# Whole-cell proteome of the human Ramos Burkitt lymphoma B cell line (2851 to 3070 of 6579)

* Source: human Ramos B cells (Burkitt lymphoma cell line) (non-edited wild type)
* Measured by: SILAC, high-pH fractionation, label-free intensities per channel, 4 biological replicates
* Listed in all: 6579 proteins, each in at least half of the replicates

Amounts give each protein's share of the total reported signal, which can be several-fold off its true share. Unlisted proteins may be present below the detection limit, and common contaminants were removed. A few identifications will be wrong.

2851. ABCB7 [O75027]; 26 ppm
2852. FMR1 [R9WNI0]; 26 ppm
2853. EXOC1 [Q9NV70]; 26 ppm
2854. WASHC2C [Q9Y4E1]; 26 ppm
2855. CBX1 [P83916]; 26 ppm
2856. STAG1 [Q8WVM7]; 26 ppm
2857. QKI [Q96PU8]; 26 ppm
2858. FGD3 [Q5JSP0]; 26 ppm
2859. WIZ [O95785]; 26 ppm
2860. MORC3 [Q14149]; 26 ppm
2861. TACC1 [O75410]; 26 ppm
2862. AGO2 [Q9UKV8]; 26 ppm
2863. GTF3C1 [Q12789]; 26 ppm
2864. BDH1 [Q02338]; 26 ppm
2865. SLC4A7 [Q9Y6M7]; 26 ppm
2866. PDLIM1 [O00151]; 26 ppm
2867. WEE1 [P30291]; 26 ppm
2868. MBLAC2 [Q68D91]; 26 ppm
2869. BROX [Q5VW32]; 26 ppm
2870. STIM2 [Q9P246]; 26 ppm
2871. PLS1 [Q14651]; 26 ppm
2872. COA7 [Q96BR5]; 25 ppm
2873. TTF2 [Q9UNY4]; 25 ppm
2874. ERLIN1 [O75477]; 25 ppm
2875. LSM5 [Q9Y4Y9]; 25 ppm
2876. MAVS [Q7Z434]; 25 ppm
2877. WDR48 [Q8TAF3]; 25 ppm
2878. GCLC [P48506]; 25 ppm
2879. SLC25A10 [Q9UBX3]; 25 ppm
2880. MTFP1 [Q9UDX5]; 25 ppm
2881. IFT25 [Q9Y547]; 25 ppm
2882. DAD1 [P61803]; 25 ppm
2883. UBQLN4 [Q9NRR5]; 25 ppm
2884. SELENOF [O60613]; 25 ppm
2885. UCK2 [Q9BZX2]; 25 ppm
2886. MRPS18B [Q9Y676]; 25 ppm
2887. SETD3 [Q86TU7]; 25 ppm
2888. FOCAD [Q5VW36]; 25 ppm
2889. PHF3 [Q92576]; 25 ppm
2890. AGPAT5 [Q9NUQ2]; 25 ppm
2891. YRDC [Q86U90]; 25 ppm
2892. WRNIP1 [Q96S55]; 25 ppm
2893. DOCK9 [Q9BZ29]; 25 ppm
2894. TLK2 [Q86UE8]; 25 ppm
2895. NDUFB1 [O75438]; 25 ppm
2896. ATG2B [Q96BY7]; 25 ppm
2897. DAXX [Q9UER7]; 25 ppm
2898. LSM1 [O15116]; 25 ppm
2899. SIPA1 [Q96FS4]; 25 ppm
2900. MICAL1 [Q8TDZ2]; 25 ppm
2901. IPO8 [O15397]; 25 ppm
2902. DPF2 [Q92785]; 25 ppm
2903. CPNE2 [Q96FN4]; 25 ppm
2904. CRYBG1 [Q9Y4K1]; 25 ppm
2905. ARGLU1 [Q9NWB6]; 25 ppm
2906. E9PSI1 (Transmembrane 9 superfamily member); 25 ppm
2907. POLR3C [Q9BUI4]; 25 ppm
2908. PTPN2 [P17706]; 25 ppm
2909. WAC [Q9BTA9]; 25 ppm
2910. RP2 [O75695]; 25 ppm
2911. ORC5 [O43913]; 25 ppm
2912. STK38 [Q15208]; 24 ppm
2913. OSBPL9 [Q96SU4]; 24 ppm
2914. TRMT1 [Q9NXH9]; 24 ppm
2915. ORC4 [O43929]; 24 ppm
2916. QRSL1 [Q9H0R6]; 24 ppm
2917. ARHGAP25 [P42331]; 24 ppm
2918. INTS5 [Q6P9B9]; 24 ppm
2919. STX17 [P56962]; 24 ppm
2920. FOXRED1 [Q96CU9]; 24 ppm
2921. SLC38A1 [Q9H2H9]; 24 ppm
2922. LRRC8D [Q7L1W4]; 24 ppm
2923. PRORP [O15091]; 24 ppm
2924. RAPGEF6 [Q8TEU7]; 24 ppm
2925. PRKAR1A [P10644]; 24 ppm
2926. RER1 [O15258]; 24 ppm
2927. CHCHD4 [Q8N4Q1]; 24 ppm
2928. RBM33 [Q96EV2]; 24 ppm
2929. EHMT2 [Q96KQ7]; 24 ppm
2930. GOLGA4 [Q13439]; 24 ppm
2931. NFATC2 [Q13469]; 24 ppm
2932. POLR1E [Q9GZS1]; 24 ppm
2933. KATNB1 [Q9BVA0]; 24 ppm
2934. SAMD9 [Q5K651]; 24 ppm
2935. CNOT7 [Q9UIV1]; 24 ppm
2936. MTMR12 [Q9C0I1]; 24 ppm
2937. NOM1 [Q5C9Z4]; 24 ppm
2938. KATNA1 [O75449]; 24 ppm
2939. BRCC3 [P46736]; 24 ppm
2940. QDPR [P09417]; 24 ppm
2941. NIPSNAP2 [O75323]; 24 ppm
2942. OAS3 [Q9Y6K5]; 24 ppm
2943. PUM2 [Q8TB72]; 24 ppm
2944. SEPHS2 [Q99611]; 24 ppm
2945. RANBP9 [Q96S59]; 24 ppm
2946. NUCKS1 [Q9H1E3]; 24 ppm
2947. NELFE [P18615]; 24 ppm
2948. TRMT2A [Q8IZ69]; 24 ppm
2949. HMMR [O75330]; 24 ppm
2950. CYBC1 [Q9BQA9]; 24 ppm
2951. TIMM8A [O60220]; 24 ppm
2952. EPN1 [Q9Y6I3]; 24 ppm
2953. CYB5A [P00167]; 24 ppm
2954. CHTOP [Q9Y3Y2]; 24 ppm
2955. SYNRG [Q9UMZ2]; 24 ppm
2956. MRM3 [Q9HC36]; 24 ppm
2957. PUS7L [Q9H0K6]; 24 ppm
2958. NDUFAF7 [Q7L592]; 23 ppm
2959. CCNK [O75909]; 23 ppm
2960. MARK2 [Q7KZI7]; 23 ppm
2961. LY75 [O60449]; 23 ppm
2962. TXNL4A [P83876]; 23 ppm
2963. SMAD2 [Q15796]; 23 ppm
2964. ASCC1 [Q8N9N2]; 23 ppm
2965. RAD51 [Q06609]; 23 ppm
2966. SH3GL1 [Q99961]; 23 ppm
2967. INTS14 [Q96SY0]; 23 ppm
2968. OSBPL8 [Q9BZF1]; 23 ppm
2969. CASP8 [Q14790]; 23 ppm
2970. IFRD1 [O00458]; 23 ppm
2971. AGO3 [Q9H9G7]; 23 ppm
2972. ITPR1 [Q14643]; 23 ppm
2973. FAM91A1 [Q658Y4]; 23 ppm
2974. MRPS11 [P82912]; 23 ppm
2975. NDUFAF4 [Q9P032]; 23 ppm
2976. ARIH2 [O95376]; 23 ppm
2977. CPSF4 [O95639]; 23 ppm
2978. RIDA [P52758]; 23 ppm
2979. ARL2 [P36404]; 23 ppm
2980. PARP10 [Q53GL7]; 23 ppm
2981. NAA20 [P61599]; 23 ppm
2982. OVCA2 [Q8WZ82]; 23 ppm
2983. DYNLL2 [Q96FJ2]; 23 ppm
2984. AAR2 [Q9Y312]; 23 ppm
2985. SLC4A1AP [Q9BWU0]; 23 ppm
2986. CCDC22 [O60826]; 23 ppm
2987. SUPT4H1 [P63272]; 23 ppm
2988. MED23 [Q9ULK4]; 23 ppm
2989. VPS51 [Q9UID3]; 23 ppm
2990. TRIM21 [P19474]; 23 ppm
2991. RRP9 [O43818]; 23 ppm
2992. AK6 [Q9Y3D8]; 23 ppm
2993. NDUFA4 [O00483]; 23 ppm
2994. ENO3 [P13929]; 23 ppm
2995. RIOX1 [Q9H6W3]; 23 ppm
2996. BABAM1 [Q9NWV8]; 23 ppm
2997. RDH14 [Q9HBH5]; 23 ppm
2998. PDXP [Q96GD0]; 23 ppm
2999. CHMP1A [Q9HD42]; 23 ppm
3000. CD47 [Q08722]; 23 ppm
3001. SNAPIN [O95295]; 23 ppm
3002. AMOTL2 [Q9Y2J4]; 23 ppm
3003. GLA [P06280]; 23 ppm
3004. TAB1 [Q15750]; 23 ppm
3005. HDHD2 [Q9H0R4]; 23 ppm
3006. NBEA [Q8NFP9]; 23 ppm
3007. UPF3B [Q9BZI7]; 23 ppm
3008. SPRYD4 [Q8WW59]; 23 ppm
3009. ZHX2 [Q9Y6X8]; 22 ppm
3010. FTL [P02792]; 22 ppm
3011. COQ8B [Q96D53]; 22 ppm
3012. PGGT1B [P53609]; 22 ppm
3013. BCL7A [Q4VC05]; 22 ppm
3014. ACTR10 [Q9NZ32]; 22 ppm
3015. NSMCE4A [Q9NXX6]; 22 ppm
3016. HACL1 [Q9UJ83]; 22 ppm
3017. NDUFAF1 [Q9Y375]; 22 ppm
3018. SOAT1 [P35610]; 22 ppm
3019. NVL [O15381]; 22 ppm
3020. NTMT1 [Q9BV86]; 22 ppm
3021. SCLY [Q96I15]; 22 ppm
3022. BCS1L [Q9Y276]; 22 ppm
3023. METTL1 [Q9UBP6]; 22 ppm
3024. RNF2 [Q99496]; 22 ppm
3025. MAP2K4 [P45985]; 22 ppm
3026. TRUB1 [Q8WWH5]; 22 ppm
3027. NDUFB8 [O95169]; 22 ppm
3028. UBE2Q1 [Q7Z7E8]; 22 ppm
3029. ATP6V0A2 [Q9Y487]; 22 ppm
3030. NUDT2 [P50583]; 22 ppm
3031. DAPP1 [Q9UN19]; 22 ppm
3032. NCAPG2 [Q86XI2]; 22 ppm
3033. ARMCX3 [Q9UH62]; 22 ppm
3034. F11R [Q9Y624]; 22 ppm
3035. ETFDH [Q16134]; 22 ppm
3036. PPP2R5A [Q15172]; 22 ppm
3037. DNASE2 [O00115]; 22 ppm
3038. TELO2 [Q9Y4R8]; 22 ppm
3039. PPAN [Q9NQ55]; 22 ppm
3040. ARL6IP5 [O75915]; 22 ppm
3041. USP36 [Q9P275]; 22 ppm
3042. APOL2 [J3KQL8]; 22 ppm
3043. ACP6 [Q9NPH0]; 22 ppm
3044. TLK1 [Q9UKI8]; 22 ppm
3045. YEATS4 [O95619]; 22 ppm
3046. CHMP5 [Q9NZZ3]; 22 ppm
3047. STX18 [Q9P2W9]; 22 ppm
3048. ARMC10 [Q8N2F6]; 22 ppm
3049. AP2S1 [P53680]; 22 ppm
3050. ZWILCH [Q9H900]; 22 ppm
3051. KEAP1 [Q14145]; 22 ppm
3052. CLP1 [Q92989]; 22 ppm
3053. HIRIP3 [Q9BW71]; 22 ppm
3054. SMARCD1 [Q96GM5]; 22 ppm
3055. HAUS3 [Q68CZ6]; 22 ppm
3056. QPCTL [Q9NXS2]; 22 ppm
3057. MRPL14 [Q6P1L8]; 22 ppm
3058. CDC123 [O75794]; 22 ppm
3059. FBXO22 [Q8NEZ5]; 22 ppm
3060. DYNC1LI2 [O43237]; 22 ppm
3061. PATL1 [Q86TB9]; 22 ppm
3062. TRANK1 [O15050]; 22 ppm
3063. RUFY1 [Q96T51]; 22 ppm
3064. TRIM56 [Q9BRZ2]; 22 ppm
3065. ADA2 [Q9NZK5]; 22 ppm
3066. FUT8 [Q9BYC5]; 22 ppm
3067. SKA3 [Q8IX90]; 21 ppm
3068. C8orf82 [Q6P1X6]; 21 ppm
3069. SMAD4 [Q13485]; 21 ppm
3070. VPS18 [Q9P253]; 21 ppm